## MSMEG_6750 – EvbL in Mycolicibacterium smegmatis

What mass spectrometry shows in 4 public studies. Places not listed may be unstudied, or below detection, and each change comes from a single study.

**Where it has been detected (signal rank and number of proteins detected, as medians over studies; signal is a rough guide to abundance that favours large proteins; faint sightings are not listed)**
- cultured cells; #1800 of 2800 (3 studies, 1300 to 1900)

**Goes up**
- Mycolicibacterium smegmatis wild-type cells grown to mid-log phase in 7H9 medium; riboflavin supplementation vs none: 1.9× (n=3)

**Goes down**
- Mycolicibacterium smegmatis MC2 155 cultures grown in 7H9 medium; heat shock 45 °C for 3 h vs 37 °C, wild type: 2.5× (n=3)